**Proteins in the nuclear fraction of mock-infected cultured human cells (1 to 323 of 2907)**

Cultured human cells were mock-infected as controls in a study of Sindbis virus, an alphavirus with an RNA genome. They were fractionated into cytoplasmic and nuclear fractions, and proteins were measured by label-free mass spectrometry. This page covers the nuclear fraction of uninfected cells.

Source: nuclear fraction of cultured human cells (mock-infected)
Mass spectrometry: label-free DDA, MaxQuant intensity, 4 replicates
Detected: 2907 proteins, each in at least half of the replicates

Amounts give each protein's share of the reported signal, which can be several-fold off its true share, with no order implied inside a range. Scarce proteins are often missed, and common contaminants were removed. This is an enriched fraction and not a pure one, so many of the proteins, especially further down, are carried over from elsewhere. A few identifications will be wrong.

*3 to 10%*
H4C1; known location: nucleus and chromosome
VIM; known location: cytoplasm and cytoskeleton

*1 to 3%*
ACTB; known location: cytoplasm and cytoskeleton
H1-4; known location: nucleus and chromosome
H2AC14/H2AC12/H2AJ/…; known location: nucleus and chromosome
H2BC13/H2BC14/H2BC15/…; known location: nucleus and chromosome
H3C15/H3-3A/H3C1/…; known location: nucleus and chromosome
HNRNPA1/HNRNPA1L2; known location: nucleus and cytoplasm
HNRNPA2B1; known location: nucleus and nucleoplasm
HNRNPC; known location: nucleus
HNRNPK; known location: cytoplasm and nucleus
HNRNPL; known location: nucleus and nucleoplasm
HNRNPM; known location: nucleus and nucleolus
HNRNPU; known location: nucleus and chromosome
NPM1; known location: nucleus and nucleolus
PARP1; known location: chromosome and nucleus

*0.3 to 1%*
ANXA2/ANXA2P2; known location: secreted and extracellular space
ANXA6; known location: cytoplasm and melanosome
DDX17; known location: nucleus and nucleolus
DDX21; known location: nucleus and nucleolus
DDX39A; known location: nucleus and cytoplasm
DHX9; known location: nucleus and nucleoplasm
FUS; known location: nucleus
H1-2; known location: nucleus and chromosome
H2BC21/H2BC3/H2BC17/…; known location: nucleus and chromosome
HMGN3; known location: nucleus
HNRNPA3; known location: nucleus
HNRNPAB; known location: nucleus and cytoplasm
HNRNPD; known location: nucleus and cytoplasm
HNRNPH1; known location: nucleus and nucleoplasm
HNRNPR; known location: nucleus and microsome
HSPA1B/HSPA1A; known location: cytoplasm and cytoskeleton
HSPA8; known location: cytoplasm and melanosome
ILF2; known location: nucleus and nucleolus
ILF3; known location: nucleus and nucleolus
LMNB1; known location: nucleus
MACROH2A1; known location: nucleus and chromosome
MATR3; known location: nucleus
MKI67; known location: chromosome and nucleus
NCL; known location: nucleus and nucleolus
NONO; known location: nucleus and nucleolus
PRKDC; known location: nucleus and nucleolus
PRPF8; known location: nucleus
RBMX; known location: nucleus
SFPQ; known location: nucleus and cytoplasm
SNRNP200; known location: nucleus
SPTAN1; known location: cytoplasm and cytoskeleton
SPTBN1; known location: cytoplasm and cytoskeleton
SYNCRIP; known location: cytoplasm and microsome
TOP2A; known location: cytoplasm and nucleus

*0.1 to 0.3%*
ACIN1; known location: nucleus and nucleoplasm
ACTN4; known location: nucleus and cytoplasm
ADAR; known location: cytoplasm and nucleus
AHNAK; known location: nucleus
ALDH18A1; known location: mitochondrion
ALYREF; known location: nucleus and cytoplasm
ATAD3A; known location: mitochondrion
BCLAF1; known location: cytoplasm and nucleus
BRD2; known location: nucleus and chromosome
CBX3; known location: nucleus
CDC5L; known location: nucleus and cytoplasm
CHD4; known location: nucleus and cytoplasm
CLTC; known location: cytoplasmic vesicle membrane and membrane
DBN1; known location: cytoplasm and cell projection
DDX39B; known location: nucleus and cytoplasm
DDX3X/DDX3Y; known location: cell membrane and nucleus
DDX5; known location: nucleus and nucleolus
DEK; known location: nucleus
DHX15; known location: nucleus and nucleolus
DSP; known location: cell junction and desmosome
EEF1A1/EEF1A1P5; known location: cytoplasm and nucleus
EFTUD2; known location: nucleus
EIF4A1; known location: cytoplasm and perinuclear region
EIF4A3; known location: nucleus and cytoplasm
ELAVL1; known location: cytoplasm and nucleus
ENO1; known location: cytoplasm and cell membrane
EPPK1; known location: cytoplasm and cytoskeleton
ERH; known location: nucleus
FBL; known location: nucleus and nucleolus
GAPDH; known location: cytoplasm and cytosol
GTF2I; known location: cytoplasm and nucleus
H2AZ2/H2AZ1; known location: nucleus and chromosome
HMGA1; known location: nucleus and chromosome
HNRNPA0; known location: nucleus
HNRNPDL; known location: nucleus and cytoplasm
HNRNPF; known location: nucleus and nucleoplasm
HNRNPH3; known location: nucleus
HSP90AA1; known location: nucleus and cytoplasm
HSP90AB1; known location: cytoplasm and melanosome
KHDRBS1; known location: nucleus and cytoplasm
KHSRP; known location: nucleus and cytoplasm
KPNB1; known location: cytoplasm and nucleus
KRT18; known location: nucleus and cytoplasm
KRT8; known location: cytoplasm and nucleus
LMNA; known location: nucleus and nucleoplasm
LMNB2; known location: nucleus
MCM3; known location: nucleus and chromosome
MCM5; known location: nucleus and chromosome
MDC1; known location: nucleus and chromosome
MYBBP1A; known location: cytoplasm and nucleus
NOLC1; known location: nucleus and nucleolus
NOP2; known location: nucleus and nucleolus
NOP56; known location: nucleus and nucleolus
NOP58; known location: nucleus and nucleolus
NUMA1; known location: nucleus and nucleoplasm
PA2G4; known location: cytoplasm and nucleus
PDCD11; known location: nucleus and nucleolus
PPIA; known location: cytoplasm and secreted
PPIB; known location: virion and endoplasmic reticulum
PRPF19; known location: nucleus and nucleoplasm
PRPF6; known location: nucleus and nucleoplasm
PSIP1; known location: nucleus
PTBP1; known location: nucleus
RACK1; known location: cell membrane and cytoplasm
RALY; known location: nucleus
RANBP2; known location: nucleus and nuclear pore complex
RBBP4; known location: nucleus and chromosome
RBM14; known location: nucleus and nucleolus
RCC1; known location: nucleus and chromosome
RPL10A; known location: cytoplasm
RPL15; known location: cytoplasm
RPL22; known location: cytoplasm
RPL4; known location: cytoplasm
RPL5; known location: cytoplasm and nucleus
RPL7; known location: cytoplasm
RPL7A; known location: cytoplasm
RPLP0/RPLP0P6; known location: nucleus and cytoplasm
RPLP2
RPS14; known location: cytoplasm and nucleus
RPS18; known location: cytoplasm
RPS27A/UBA52/UBB/…; known location: cytoplasm and nucleus
RPS3; known location: cytoplasm and nucleus
RPS3A; known location: cytoplasm and nucleus
RPSA; known location: cell membrane and cytoplasm
SAFB; known location: nucleus
SARNP; known location: nucleus
SF3A1; known location: nucleus
SF3B1; known location: nucleus
SF3B2; known location: nucleus
SF3B3; known location: nucleus
SMARCA5; known location: nucleus and chromosome
SMC1A; known location: nucleus and chromosome
SMC3; known location: nucleus and chromosome
SNRNP70; known location: nucleus and nucleoplasm
SNRPA; known location: nucleus
SNRPB/SNRPN; known location: cytoplasm and cytosol
SNRPD1; known location: cytoplasm and cytosol
SNRPD2; known location: cytoplasm and cytosol
SON; known location: nucleus
SRRM2; known location: nucleus
SRSF1; known location: cytoplasm and nucleus
SRSF2; known location: nucleus and nucleoplasm
SRSF3; known location: nucleus and cytoplasm
SRSF7; known location: nucleus and cytoplasm
SRSF9; known location: nucleus
THRAP3; known location: nucleus and nucleoplasm
TOP1; known location: nucleus and nucleolus
TPR; known location: nucleus and nuclear pore complex
TRA2B; known location: nucleus
TRIM28; known location: nucleus
TUBA1B/TUBA4A; known location: cytoplasm and cytoskeleton
TUBB4B; known location: cytoplasm and cytoskeleton
U2AF2; known location: nucleus
U2SURP; known location: nucleus
VDAC1; known location: mitochondrion and cell membrane
VDAC2; known location: mitochondrion and membrane
XRCC5; known location: nucleus and nucleolus
XRCC6; known location: nucleus and chromosome
YBX1; known location: cytoplasm and nucleus

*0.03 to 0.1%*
ANXA11; known location: cytoplasm and melanosome
BASP1; known location: cell membrane and cell projection
BAZ1B; known location: nucleus
BOP1; known location: nucleus and nucleolus
BRIX1; known location: nucleus and nucleolus
CCAR1; known location: cytoplasm and perinuclear region
CENPV; known location: chromosome and centromere
CKAP4; known location: endoplasmic reticulum and cell membrane
CKB; known location: cytoplasm and cytosol
CPNE3; known location: nucleus and cytoplasm
DAZAP1; known location: cytoplasm and nucleus
DDB1; known location: cytoplasm and nucleus
DDX18; known location: nucleus and nucleolus
DDX23; known location: nucleus and chromosome
DDX27; known location: nucleus and nucleolus
DDX42; known location: cytoplasm and nucleus
DDX46; known location: nucleus and cajal body
DDX47; known location: nucleus and nucleolus
DDX54; known location: nucleus and nucleolus
DKC1; known location: nucleus and nucleolus
EBNA1BP2; known location: nucleus and nucleolus
EEF2; known location: cytoplasm and nucleus
EIF2S3/EIF2S3B; known location: cytoplasm and cytosol
EIF3A; known location: cytoplasm
EPB41L2; known location: cytoplasm and cytoskeleton
EWSR1; known location: nucleus and cytoplasm
FLNA; known location: cytoplasm and cell cortex
FTSJ3; known location: nucleus and nucleolus
FUBP3; known location: nucleus
G3BP1; known location: cytoplasm and cytosol
GNAS; known location: cell membrane
GNB1
GNL3; known location: nucleus and nucleolus
GTPBP4; known location: nucleus and nucleolus
H1-10; known location: nucleus and chromosome
HEATR1; known location: nucleus and nucleolus
HNRNPUL2; known location: nucleus
HP1BP3; known location: nucleus and chromosome
HSPA5; known location: endoplasmic reticulum and melanosome
HSPA9; known location: mitochondrion and nucleus
HSPD1; known location: mitochondrion
IGF2BP1; known location: nucleus and cytoplasm
IK; known location: nucleus and nucleoplasm
IMMT; known location: mitochondrion
IRS4; known location: cell membrane
JUP; known location: cell junction and adherens junction
KPNA2; known location: cytoplasm and nucleus
KRT19
KTN1; known location: endoplasmic reticulum
LDHB; known location: cytoplasm and mitochondrion
LIMA1; known location: cytoplasm and cell junction
MCM2; known location: nucleus and chromosome
MCM4; known location: nucleus and chromosome
MCM6; known location: nucleus and chromosome
MCM7; known location: nucleus and chromosome
MDN1; known location: nucleus and nucleolus
MFAP1; known location: nucleus
MTREX; known location: nucleus and nucleoplasm
MYH10; known location: cell projection and lamellipodium
NAT10; known location: nucleus and nucleolus
NIFK; known location: nucleus and nucleolus
NKRF; known location: nucleus and nucleolus
NOC2L; known location: nucleus and nucleoplasm
NUDT21; known location: nucleus and cytoplasm
NUP153; known location: nucleus and nuclear pore complex
NUP205; known location: nucleus and nuclear pore complex
NUP93; known location: nucleus and nuclear pore complex
PABPC1; known location: cytoplasm and stress granule
PCBP2; known location: nucleus and cytoplasm
PCM1; known location: cytoplasm and cytoskeleton
PES1; known location: nucleus and nucleolus
PHB2; known location: mitochondrion and cytoplasm
PKM; known location: cytoplasm and nucleus
PLEC; known location: cytoplasm and cytoskeleton
PLRG1; known location: nucleus
PNN; known location: nucleus and cell junction
PRPF40A; known location: nucleus
PSPC1; known location: nucleus and nucleolus
PUF60; known location: nucleus
RAD50; known location: nucleus and chromosome
RAN; known location: nucleus and cytoplasm
RANGAP1; known location: cytoplasm and nucleus
RBM10; known location: nucleus
RBM25; known location: nucleus and cytoplasm
RBM3; known location: nucleus and cytoplasm
RBM39; known location: nucleus
RBM4; known location: nucleus and nucleolus
RBM8A; known location: nucleus and cytoplasm
RIF1; known location: nucleus and chromosome
RNPS1; known location: nucleus and cytoplasm
RPL11; known location: nucleus and nucleolus
RPL12; known location: cytoplasm
RPL13; known location: cytoplasm
RPL17; known location: cytoplasm
RPL18; known location: cytoplasm and cytosol
RPL21; known location: cytoplasm and cytosol
RPL23; known location: cytoplasm
RPL23A; known location: cytoplasm and nucleus
RPL27; known location: cytoplasm and cytosol
RPL3; known location: nucleus and nucleolus
RPL31; known location: cytoplasm
RPL6; known location: cytoplasm and cytosol
RPS10/RPS10P5; known location: cytoplasm and nucleus
RPS13; known location: cytoplasm and nucleus
RPS15A; known location: cytoplasm and nucleus
RPS16; known location: cytoplasm and nucleus
RPS19; known location: cytoplasm and nucleus
RPS2; known location: cytoplasm and nucleus
RPS20; known location: cytoplasm
RPS25; known location: cytoplasm
RPS4X; known location: cytoplasm and nucleus
RPS8; known location: cytoplasm and membrane
RPS9; known location: cytoplasm and nucleus
RRP1; known location: nucleus and nucleolus
RRP1B; known location: nucleus and nucleolus
RSL1D1; known location: nucleus and nucleolus
RUVBL1; known location: nucleus and nucleoplasm
RUVBL2; known location: nucleus and nucleoplasm
SERBP1; known location: cytoplasm and nucleus
SF3A3; known location: nucleus
SLC25A5; known location: mitochondrion and membrane
SMARCA4; known location: nucleus
SMU1; known location: cytoplasm and nucleus
SND1; known location: cytoplasm and nucleus
SNRNP40; known location: nucleus
SNRPA1; known location: nucleus
SNRPD3; known location: cytoplasm and cytosol
SNRPF; known location: cytoplasm and cytosol
SNU13; known location: nucleus and nucleolus
SNW1; known location: nucleus
SRRM1; known location: nucleus
SRRT; known location: nucleus and nucleoplasm
SRSF6; known location: nucleus
SSRP1; known location: nucleus and nucleolus
SUPT16H; known location: nucleus and chromosome
TARDBP; known location: nucleus and cytoplasm
TBL3; known location: nucleus and nucleolus
TCERG1; known location: nucleus
TCOF1; known location: nucleus and nucleolus
TCP1; known location: cytoplasm and cytosol
TFAM; known location: mitochondrion
TMPO; known location: nucleus and chromosome
TOP2B; known location: nucleus and nucleolus
TUBB; known location: cytoplasm and cytoskeleton
UBTF; known location: nucleus and nucleolus
UHRF1; known location: nucleus
VDAC3; known location: mitochondrion and membrane
WDR3; known location: nucleus and nucleolus
WDR36; known location: nucleus and nucleolus
XRN2; known location: nucleus and nucleolus
YBX3; known location: cytoplasm and nucleus
YWHAE; known location: nucleus and cytoplasm
ZFR; known location: nucleus and cytoplasm
ZNF326; known location: nucleus

Core and linker histones, many hnRNPs, splicing factors (SFPQ, NONO, PRPF8) and nucleolar proteins (nucleophosmin, nucleolin, DDX21) dominate, as expected for a nuclear extract. Vimentin ranks second. Intermediate filaments form a cage around the nucleus and commonly co-sediment with nuclei, so cytoskeletal proteins such as actin and spectrins are present too.